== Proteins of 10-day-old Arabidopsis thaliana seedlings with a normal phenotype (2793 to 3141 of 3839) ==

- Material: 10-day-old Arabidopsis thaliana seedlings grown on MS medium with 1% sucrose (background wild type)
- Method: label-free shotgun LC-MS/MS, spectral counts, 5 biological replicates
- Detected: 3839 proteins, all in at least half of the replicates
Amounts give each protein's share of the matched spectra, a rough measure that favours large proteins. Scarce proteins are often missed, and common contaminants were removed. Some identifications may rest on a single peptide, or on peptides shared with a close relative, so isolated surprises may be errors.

- FKBP12, Peptidyl-prolyl cis-trans isomerase FKBP12	60 ppm
- At5g35970, P-loop containing nucleoside triphosphate hydrolases superfamily protein	60 ppm
- SPS3, Solanesyl diphosphate synthase 3, chloroplastic/mitochondrial	60 ppm
- GCS1, Mannosyl-oligosaccharide glucosidase GCS1	60 ppm
- TIP41L, TIP41-like protein	60 ppm
- At1g72170, Domain of unknown function (DUF543)	60 ppm
- PSRP6, Large ribosomal subunit protein cL38	60 ppm
- At1g78150, unknown protein	60 ppm
- CHUP1, Protein CHUP1, chloroplastic	60 ppm
- At1g69340, appr-1-p processing enzyme family protein	60 ppm
- At2g47060, Probable receptor-like protein kinase At2g47060	60 ppm
- At1g30820, CTP synthase family protein	60 ppm
- CYTB5-C, Cytochrome B5 isoform C	60 ppm
- TRX5, Thioredoxin H5	60 ppm
- At1g22440, Alcohol dehydrogenase-like 2	60 ppm
- At4g15770, RNA binding	60 ppm
- TON1A, Protein TONNEAU 1a	60 ppm
- At1g72640, NAD(P)-binding Rossmann-fold superfamily protein	60 ppm
- At1g80500, SNARE-like superfamily protein	60 ppm
- ERD14, Dehydrin ERD14	60 ppm
- At2g27730, Uncharacterized protein At2g27730, mitochondrial	60 ppm
- PSB28, Photosystem II reaction center PSB28 protein, chloroplastic	60 ppm
- RICE1, Protein RISC-INTERACTING CLEARING 3'-5' EXORIBONUCLEASE 1	60 ppm
- ISS1, Aromatic aminotransferase ISS1	60 ppm
- At2g36885, unknown protein	60 ppm
- At5g11580, Regulator of chromosome condensation (RCC1) family protein	60 ppm
- AVPL1, Pyrophosphate-energized membrane proton pump 2	60 ppm
- IJ, Protein Iojap, chloroplastic	60 ppm
- AT3G12670.1, CTP synthase family protein	60 ppm
- At4g09750, NAD(P)-binding Rossmann-fold superfamily protein	60 ppm
- At1g64950, cytochrome P450, family 89, subfamily A, polypeptide 5	60 ppm
- PEX5, Peroxisome biogenesis protein 5	60 ppm
- NUA, Nuclear-pore anchor	60 ppm
- AT2G47960.1, unknown protein	60 ppm
- AT5G50640.1, CBS / octicosapeptide/Phox/Bemp1 (PB1) domains-containing protein	60 ppm
- At5g08300, Succinate--CoA ligase [ADP-forming] subunit alpha-1, mitochondrial	60 ppm
- rps19, Small ribosomal subunit protein uS19c	60 ppm
- ABCG32, ABC transporter G family member 32	60 ppm
- RIN1, RuvB-like protein 1	60 ppm
- At5g04830, Nuclear transport factor 2 (NTF2) family protein	60 ppm
- At3g09890, Ankyrin repeat family protein	60 ppm
- STP1, Sugar transport protein 1	60 ppm
- At5g17000, Zinc-binding dehydrogenase family protein	60 ppm
- At5g18230, transcription regulator NOT2/NOT3/NOT5 family protein	60 ppm
- AT1G36390.1, Co-chaperone GrpE family protein	60 ppm
- ALY3, THO complex subunit 4C	60 ppm
- At1g07080, Thioredoxin superfamily protein	59 ppm
- At3g61870, unknown protein	59 ppm
- CLO, 110 kDa U5 small nuclear ribonucleoprotein component CLO	59 ppm
- At2g37500, Arginine biosynthesis bifunctional protein ArgJ, chloroplastic	59 ppm
- CCB2, Protein COFACTOR ASSEMBLY OF COMPLEX C SUBUNIT B CCB2, chloroplastic	59 ppm
- SPS4, Sucrose-phosphate synthase 4	59 ppm
- OPT3, Oligopeptide transporter 3	59 ppm
- CBSDUF1, DUF21 domain-containing protein At4g14240	59 ppm
- CER2, Protein ECERIFERUM 2	59 ppm
- SOT17, Cytosolic sulfotransferase 17	59 ppm
- NUP50A, Nuclear pore complex protein NUP50A	59 ppm
- MTK, Methylthioribose kinase	59 ppm
- CHLG, Chlorophyll synthase, chloroplastic	59 ppm
- ALDH2B7, Aldehyde dehydrogenase family 2 member B7, mitochondrial	59 ppm
- CLC2, Clathrin light chain 2	59 ppm
- At2g18510, RNA-binding (RRM/RBD/RNP motifs) family protein	59 ppm
- UCH3, Ubiquitin carboxyl-terminal hydrolase 3	59 ppm
- TMN2, Transmembrane 9 superfamily member 2	59 ppm
- At5g60460, Preprotein translocase Sec, Sec61-beta subunit protein	59 ppm
- At1g10590, Nucleic acid-binding, OB-fold-like protein	59 ppm
- At1g09150, pseudouridine synthase and archaeosine transglycosylase (PUA) domain-containing protein	59 ppm
- At1g31850, Probable methyltransferase PMT20	59 ppm
- ycf4, Photosystem I assembly protein Ycf4	59 ppm
- At5g23400, Leucine-rich repeat (LRR) family protein	59 ppm
- AT1G19740.1, ATP-dependent protease La (LON) domain protein	59 ppm
- EIF(ISO)4E, Eukaryotic translation initiation factor isoform 4E	59 ppm
- At5g34940, Heparanase-like protein 3	59 ppm
- CHS, Chalcone synthase	59 ppm
- TFCB, Tubulin-folding cofactor B	59 ppm
- At5g64380, Inositol monophosphatase family protein	59 ppm
- RBP47C, Polyadenylate-binding protein RBP47C	59 ppm
- At1g56000, FAD/NAD(P)-binding oxidoreductase family protein	59 ppm
- At3g04710, ankyrin repeat family protein	59 ppm
- AGD7, ADP-ribosylation factor GTPase-activating protein AGD7	59 ppm
- ACX1.2, Putative peroxisomal acyl-coenzyme A oxidase 1.2	59 ppm
- VHA-G1, V-type proton ATPase subunit G1	59 ppm
- PDC2, Pyruvate decarboxylase 2	59 ppm
- At1g22200, Endoplasmic reticulum vesicle transporter protein	59 ppm
- PFK5, ATP-dependent 6-phosphofructokinase 5, chloroplastic	59 ppm
- MSD2, Superoxide dismutase [Mn] 2, mitochondrial	59 ppm
- PGPS2, CDP-diacylglycerol--glycerol-3-phosphate 3-phosphatidyltransferase 2	59 ppm
- At2g20690, lumazine-binding family protein	59 ppm
- CCB1, Protein COFACTOR ASSEMBLY OF COMPLEX C SUBUNIT B CCB1, chloroplastic	59 ppm
- At4g21660, proline-rich spliceosome-associated (PSP) family protein	59 ppm
- PER15, Peroxidase 15	59 ppm
- At1g18980, Germin-like protein subfamily T member 2	59 ppm
- ARP4, Actin-related protein 4	59 ppm
- At1g03030, P-loop containing nucleoside triphosphate hydrolases superfamily protein	59 ppm
- At2g23820, Metal-dependent phosphohydrolase	59 ppm
- RD29A, Low-temperature-induced 78 kDa protein	59 ppm
- LSF1, Phosphoglucan phosphatase LSF1, chloroplastic	59 ppm
- PATL6, Patellin-6	59 ppm
- SBT1.6, Subtilisin-like protease SBT1.6	59 ppm
- HPD, 4-hydroxyphenylpyruvate dioxygenase	59 ppm
- AT3G24160.1, putative type 1 membrane protein	59 ppm
- AT2G37970.1, SOUL heme-binding family protein	59 ppm
- PTEN2A, Phosphatidylinositol 3,4,5-trisphosphate 3-phosphatase and protein-tyrosine-phosphatase PTEN2A	59 ppm
- CAR8, Protein C2-DOMAIN ABA-RELATED 8	59 ppm
- GSTU24, Glutathione S-transferase U24	59 ppm
- CYP97B3, Cytochrome P450 97B3, chloroplastic	59 ppm
- PDAT1, Phospholipid:diacylglycerol acyltransferase 1	59 ppm
- RAD23A, Probable ubiquitin receptor RAD23a	59 ppm
- CXE7, Probable carboxylesterase 7	59 ppm
- HIR4, Hypersensitive-induced response protein 4	59 ppm
- At5g22620, Probable 2-carboxy-D-arabinitol-1-phosphatase	59 ppm
- ELF5A-3, Eukaryotic translation initiation factor 5A-3	59 ppm
- At2g32600, hydroxyproline-rich glycoprotein family protein	59 ppm
- At3g17900, unknown protein	59 ppm
- At2g30930, unknown protein	59 ppm
- IQD2, Protein IQ-DOMAIN 2	59 ppm
- AAP19-1, AP-1 complex subunit sigma-1	59 ppm
- CAD5, Cinnamyl alcohol dehydrogenase 5	59 ppm
- VTE1, Tocopherol cyclase, chloroplastic	59 ppm
- UGE3, Bifunctional UDP-glucose 4-epimerase and UDP-xylose 4-epimerase 3	59 ppm
- At2g36145, unknown protein	59 ppm
- SSL4, Protein STRICTOSIDINE SYNTHASE-LIKE 4	59 ppm
- At1g11930, Predicted pyridoxal phosphate-dependent enzyme, YBL036C type	59 ppm
- At5g07830, Heparanase-like protein 1	58 ppm
- At5g23575, Transmembrane CLPTM1 family protein	58 ppm
- MCCA, Methylcrotonoyl-CoA carboxylase subunit alpha, mitochondrial	58 ppm
- ERD3, Probable methyltransferase PMT21	58 ppm
- TIM44-2, Mitochondrial import inner membrane translocase subunit TIM44-2	58 ppm
- PDX12, Pyridoxal 5'-phosphate synthase-like subunit PDX1.2	58 ppm
- S-ACP-DES6, Stearoyl-[acyl-carrier-protein] 9-desaturase 6, chloroplastic	47 ppm
- At4g04320, malonyl-CoA decarboxylase family protein	46 ppm
- AXR1, NEDD8-activating enzyme E1 regulatory subunit AXR1	46 ppm
- SCPL29, Serine carboxypeptidase-like 29	46 ppm
- At5g42570, B-cell receptor-associated 31-like	46 ppm
- At5g08160, serine/threonine protein kinase 3	46 ppm
- At3g25545, unknown protein	46 ppm
- CPK5, Calcium-dependent protein kinase 5	46 ppm
- AT3G28300.1, Protein of unknown function (DUF677)	46 ppm
- HOL3, Probable thiol methyltransferase 2	46 ppm
- At1g64500, Glutaredoxin family protein	46 ppm
- At3g61260, Uncharacterized protein At3g61260	46 ppm
- MDC12.19, Protein GET4	46 ppm
- AT1G74730.1, Protein of unknown function (DUF1118)	46 ppm
- CXE13, Probable carboxylesterase 13	46 ppm
- PIP2-2, Aquaporin PIP2-2	46 ppm
- At5g16810, Protein kinase superfamily protein	46 ppm
- ABCC2, ABC transporter C family member 2	46 ppm
- PIP2-8, Probable aquaporin PIP2-8	46 ppm
- PME17, Probable pectinesterase/pectinesterase inhibitor 17	46 ppm
- At5g38520, alpha/beta-Hydrolases superfamily protein	46 ppm
- NUDT19, Nudix hydrolase 19, chloroplastic	46 ppm
- APF2, Aspartyl protease family protein 2	46 ppm
- XTH19, Xyloglucan endotransglucosylase/hydrolase protein 19	46 ppm
- PETE, Plastocyanin minor isoform, chloroplastic	46 ppm
- GCD1, Small ribosomal subunit protein mS75	46 ppm
- RPP3A, Large ribosomal subunit protein P3z	46 ppm
- DEGP5, Protease Do-like 5, chloroplastic	46 ppm
- At3g28760, FUNCTIONS IN: molecular_function unknown	46 ppm
- FHY, Bifunctional riboflavin kinase/FMN phosphatase	46 ppm
- At4g12790, P-loop containing nucleoside triphosphate hydrolases superfamily protein	46 ppm
- INVE, Alkaline/neutral invertase E, chloroplastic	46 ppm
- At4g34730, Probable ribosome-binding factor A, chloroplastic	46 ppm
- RPL34B, Large ribosomal subunit protein eL34y	46 ppm
- At4g32940, Vacuolar-processing enzyme gamma-isozyme	46 ppm
- At1g71750, Hypoxanthine-guanine phosphoribosyltransferase	46 ppm
- At3g08910, DNAJ heat shock family protein	46 ppm
- At4g13350, NSP (nuclear shuttle protein)-interacting GTPase	46 ppm
- FTIP4, FT-interacting protein 4	46 ppm
- At1g66520, formyltransferase, putative	46 ppm
- ABCB26, ABC transporter B family member 26, chloroplastic	46 ppm
- At5g61240, Leucine-rich repeat (LRR) family protein	46 ppm
- SEC24C, Protein transport protein SEC24 C	46 ppm
- CYP71B2, Cytochrome P450 71B2	46 ppm
- RPS10, Small ribosomal subunit protein uS10c	46 ppm
- At5g43450, 1-aminocyclopropane-1-carboxylate oxidase homolog 10	46 ppm
- RANGAP2, RAN GTPase-activating protein 2	46 ppm
- PAM71-HL, Protein PAM71-homolog, chloroplastic	46 ppm
- At5g58800, Probable NAD(P)H dehydrogenase (quinone) FQR1-like 3	46 ppm
- At5g23920, unknown protein	46 ppm
- At1g21350, Thioredoxin superfamily protein	46 ppm
- PME1, Pectinesterase 1	46 ppm
- DES1, Bifunctional cystathionine gamma-lyase/cysteine synthase	46 ppm
- At3g12130, Zinc finger CCCH domain-containing protein 36	46 ppm
- TIM22-2, Chloroplastic import inner membrane translocase subunit TIM22-2	46 ppm
- At1g04970, Putative BPI/LBP family protein At1g04970	46 ppm
- At1g13730, Nuclear transport factor 2 (NTF2) family protein with RNA binding (RRM-RBD-RNP motifs) domain	46 ppm
- RPL34C, Large ribosomal subunit protein eL34x	46 ppm
- HMA1, Probable cadmium/zinc-transporting ATPase HMA1, chloroplastic	46 ppm
- AL4, PHD finger protein ALFIN-LIKE 4	46 ppm
- At2g26780, ARM repeat superfamily protein	46 ppm
- ACP1, Acyl carrier protein 1, chloroplastic	46 ppm
- ABCG34, ABC transporter G family member 34	46 ppm
- CID4, Polyadenylate-binding protein-interacting protein 4	46 ppm
- SR1IP1, BTB/POZ domain-containing protein SR1IP1	46 ppm
- At1g65030, Transducin/WD40 repeat-like superfamily protein	46 ppm
- OTU1, OVARIAN TUMOR DOMAIN-containing deubiquitinating enzyme 1	46 ppm
- HMGB3, High mobility group B protein 3	46 ppm
- STT3A, Dolichyl-diphosphooligosaccharide--protein glycosyltransferase subunit STT3A	46 ppm
- At1g32520, unknown protein	46 ppm
- EXO84B, Exocyst complex component EXO84B	46 ppm
- At1g10310, NADPH-dependent pterin aldehyde reductase	46 ppm
- BON2, Protein BONZAI 2	46 ppm
- At2g40600, appr-1-p processing enzyme family protein	46 ppm
- LACS2, Long chain acyl-CoA synthetase 2	46 ppm
- HPR2, Glyoxylate/hydroxypyruvate reductase A HPR2	46 ppm
- PIRL4, Plant intracellular Ras-group-related LRR protein 4	46 ppm
- RBG3, Glycine-rich RNA-binding protein 3, mitochondrial	46 ppm
- At5g22120, unknown protein	46 ppm
- GSTU26, Glutathione S-transferase U26	46 ppm
- USP, UDP-sugar pyrophosphorylase	46 ppm
- HDT2, Histone deacetylase HDT2	46 ppm
- RGGA, RGG repeats nuclear RNA binding protein A	46 ppm
- At2g31060, elongation factor family protein	46 ppm
- At5g24840, tRNA (guanine-N(7)-)-methyltransferase	46 ppm
- At4g01897, unknown protein	46 ppm
- AT2G32090.2, Lactoylglutathione lyase / glyoxalase I family protein	46 ppm
- MAP1D, Methionine aminopeptidase 1D, chloroplastic/mitochondrial	46 ppm
- PRR2, Pinoresinol reductase 2	46 ppm
- At5g58770, Dehydrodolichyl diphosphate synthase 2	46 ppm
- HY2, Phytochromobilin:ferredoxin oxidoreductase, chloroplastic	46 ppm
- DOT2, SART-1 family protein DOT2	46 ppm
- At5g12950, Putative glycosyl hydrolase of unknown function (DUF1680)	46 ppm
- At3g25150, Nuclear transport factor 2 (NTF2) family protein with RNA binding (RRM-RBD-RNP motifs) domain	46 ppm
- UROS, Uroporphyrinogen-III synthase, chloroplastic	46 ppm
- At1g24050, RNA-processing, Lsm domain	46 ppm
- At1g01170, Protein of unknown function (DUF1138)	46 ppm
- AOC1, Allene oxide cyclase 1, chloroplastic	46 ppm
- PAE12, Pectin acetylesterase 12	46 ppm
- CRR7, Protein CHLORORESPIRATORY REDUCTION 7, chloroplastic	46 ppm
- At5g57120, FUNCTIONS IN: molecular_function unknown	46 ppm
- MORF1, Multiple organellar RNA editing factor 1, mitochondrial	46 ppm
- PAC, Protein PALE CRESS, chloroplastic	46 ppm
- SPP3B, Probable sucrose-phosphatase 3b	46 ppm
- NAPRT2, Nicotinate phosphoribosyltransferase 2	46 ppm
- At4g17270, Putative MO25-like protein At4g17270	46 ppm
- CESA1, Cellulose synthase A catalytic subunit 1 [UDP-forming]	46 ppm
- LON2, Lon protease homolog 2, peroxisomal	46 ppm
- At1g22800, Putative methyltransferase At1g22800, mitochondrial	46 ppm
- CPN60B4, Chaperonin 60 subunit beta 4, chloroplastic	46 ppm
- XTH16, Probable xyloglucan endotransglucosylase/hydrolase protein 16	46 ppm
- LSF2, Phosphoglucan phosphatase LSF2, chloroplastic	46 ppm
- At1g21630, Calcium-binding EF hand family protein	46 ppm
- CBSDUFCH1, Putative DUF21 domain-containing protein At3g13070, chloroplastic	46 ppm
- At1g16870, mitochondrial 28S ribosomal protein S29-related	46 ppm
- At5g62930, GDSL esterase/lipase At5g62930	46 ppm
- At5g06110, DnaJ domain	46 ppm
- BSK2, Serine/threonine-protein kinase BSK2	46 ppm
- JAL5, Jacalin-related lectin 5	46 ppm
- HDA19, Histone deacetylase 19	46 ppm
- STR10, Rhodanese-like domain-containing protein 10	46 ppm
- GH3.17, Indole-3-acetic acid-amido synthetase GH3.17	46 ppm
- SRK2G, Serine/threonine-protein kinase SRK2G	46 ppm
- NIA1, Nitrate reductase [NADH] 1	46 ppm
- FMOGS-OX5, Flavin-containing monooxygenase FMO GS-OX5	45 ppm
- At5g42850, Thioredoxin-like protein Clot	45 ppm
- FREE1, Protein FREE1	45 ppm
- At4g12770, Auxilin-related protein 2	45 ppm
- RH50, DEAD-box ATP-dependent RNA helicase 50	45 ppm
- VPS52, Vacuolar protein sorting-associated protein 52 A	45 ppm
- At5g01300, PEBP (phosphatidylethanolamine-binding protein) family protein	45 ppm
- AT5G62350.1, Plant invertase/pectin methylesterase inhibitor superfamily protein	45 ppm
- VPS35C, Vacuolar protein sorting-associated protein 35C	45 ppm
- GC1, Epimerase family protein SDR39U1 homolog, chloroplastic	45 ppm
- UAH, Ureidoglycolate hydrolase	45 ppm
- CATHB2, Cathepsin B-like protease 2	45 ppm
- XTH31, Xyloglucan endotransglucosylase/hydrolase protein 31	45 ppm
- ATG3, Autophagy-related protein 3	45 ppm
- At1g15200, protein-protein interaction regulator family protein	45 ppm
- At1g60000, RNA-binding (RRM/RBD/RNP motifs) family protein	45 ppm
- 4CLL5, Peroxisomal OPC-8:0-CoA ligase 1	45 ppm
- SEC13A, Protein transport protein SEC13 homolog A	45 ppm
- AGD5, ADP-ribosylation factor GTPase-activating protein AGD5	45 ppm
- At1g72880, Survival protein SurE-like phosphatase/nucleotidase	45 ppm
- AXR4, Protein AUXIN RESPONSE 4	45 ppm
- At5g16930, AAA-type ATPase family protein	45 ppm
- CRTISO, Prolycopene isomerase, chloroplastic	45 ppm
- UGT80A2, Sterol 3-beta-glucosyltransferase UGT80A2	45 ppm
- LPAT1, 1-acyl-sn-glycerol-3-phosphate acyltransferase LPAT1, chloroplastic	45 ppm
- At3g60340, alpha/beta-Hydrolases superfamily protein	45 ppm
- At2g38770, P-loop containing nucleoside triphosphate hydrolases superfamily protein	45 ppm
- At5g42720, Glycosyl hydrolase family 17 protein	45 ppm
- ERD15, Protein EARLY RESPONSIVE TO DEHYDRATION 15	45 ppm
- VTI11, Vesicle transport v-SNARE 11	45 ppm
- At1g67350, unknown protein	45 ppm
- CBBY, CBBY-like protein	45 ppm
- CUT1, 3-ketoacyl-CoA synthase 6	45 ppm
- MCCB, Methylcrotonoyl-CoA carboxylase beta chain, mitochondrial	45 ppm
- At4g18970, GDSL esterase/lipase At4g18970	45 ppm
- ASN1, Asparagine synthetase [glutamine-hydrolyzing] 1	45 ppm
- At5g01390, DNAJ heat shock family protein	45 ppm
- ASB1, Anthranilate synthase beta subunit 1, chloroplastic	45 ppm
- At5g39080, HXXXD-type acyl-transferase family protein	45 ppm
- HDT3, Histone deacetylase HDT3	45 ppm
- RBG5, Glycine-rich RNA-binding protein 5, mitochondrial	45 ppm
- At1g14270, CAAX amino terminal protease family protein	45 ppm
- GSTU18, Glutathione S-transferase U18	45 ppm
- At4g22410, Ubiquitin C-terminal hydrolases superfamily protein	45 ppm
- SC35, Serine/arginine-rich splicing factor SC35	45 ppm
- QCT, Glutaminyl-peptide cyclotransferase	45 ppm
- KPHMT2, 3-methyl-2-oxobutanoate hydroxymethyltransferase 2, mitochondrial	45 ppm
- At1g77840, Probable eukaryotic translation initiation factor 5-2	45 ppm
- CBP20, Nuclear cap-binding protein subunit 2	45 ppm
- MES18, Methylesterase 18	45 ppm
- At4g12390, pectin methylesterase inhibitor 1	45 ppm
- LIP1P, Lipoyl synthase, chloroplastic	45 ppm
- At5g10050, NAD(P)-binding Rossmann-fold superfamily protein	45 ppm
- At4g01650, Polyketide cyclase / dehydrase and lipid transport protein	45 ppm
- NFYB3, Nuclear transcription factor Y subunit B-3	45 ppm
- At5g10460, Haloacid dehalogenase-like hydrolase (HAD) superfamily protein	45 ppm
- At2g44230, Plant protein of unknown function (DUF946)	45 ppm
- At3g18580, Nucleic acid-binding, OB-fold-like protein	45 ppm
- At2g23940, Protein of unknown function (DUF788)	45 ppm
- At2g10940, Bifunctional inhibitor/lipid-transfer protein/seed storage 2S albumin superfamily protein	45 ppm
- ycf2-A, Protein Ycf2	45 ppm
- NOP2A, 25S rRNA (cytosine-C(5))-methyltransferase NOP2A	45 ppm
- MEE40, Pentatricopeptide repeat-containing protein At3g53700, chloroplastic	45 ppm
- PAT24, Protein S-acyltransferase 24	45 ppm
- At5g59250, D-xylose-proton symporter-like 3, chloroplastic	45 ppm
- PRMT13, Probable histone-arginine methyltransferase 1.3	45 ppm
- SPPL3, Signal peptide peptidase-like 3	45 ppm
- HISN2, Histidine biosynthesis bifunctional protein hisIE, chloroplastic	45 ppm
- At4g04940, transducin family protein / WD-40 repeat family protein	45 ppm
- At3g16220, Predicted eukaryotic LigT	45 ppm
- GRH1, GRR1-like protein 1	45 ppm
- At2g35800, mitochondrial substrate carrier family protein	45 ppm
- IF3-1, Translation initiation factor IF3-1, mitochondrial	45 ppm
- CYCH1-1, Cyclin-H1-1	45 ppm
- PDIL2-2, Protein disulfide-isomerase like 2-2	45 ppm
- ORRM2, Organelle RRM domain-containing protein 2, mitochondrial	45 ppm
- At1g77330, 1-aminocyclopropane-1-carboxylate oxidase 5	45 ppm
- At3g15680, Ran BP2/NZF zinc finger-like superfamily protein	45 ppm
- At3g20680, Domain of unknown function (DUF1995)	45 ppm
- OSB2, Protein OSB2, chloroplastic	45 ppm
- At1g06070, Basic-leucine zipper (bZIP) transcription factor family protein	45 ppm
- UCRQ-1, Cytochrome b-c1 complex subunit 8-1, mitochondrial	45 ppm
- At1g77710, Ubiquitin-fold modifier 1	45 ppm
- At3g51000, alpha/beta-Hydrolases superfamily protein	45 ppm
- At2g05310, unknown protein	45 ppm
- PAHX, Phytanoyl-CoA dioxygenase	45 ppm
- TIM14-1, Mitochondrial import inner membrane translocase subunit TIM14-1	45 ppm
- C/VIF1, Cell wall / vacuolar inhibitor of fructosidase 1	45 ppm
- MGD1, Monogalactosyldiacylglycerol synthase 1, chloroplastic	45 ppm
- At1g08530, unknown protein	45 ppm
- At3g09250, Nuclear transport factor 2 (NTF2) family protein	45 ppm
- At4g08360, KOW domain-containing protein	45 ppm
- COAE, Dephospho-CoA kinase	45 ppm
- At3g18240, Ribosomal protein S24/S35, mitochondrial	45 ppm
- PAP29, Probable inactive purple acid phosphatase 29	45 ppm
- At3g18790, FUNCTIONS IN: molecular_function unknown	45 ppm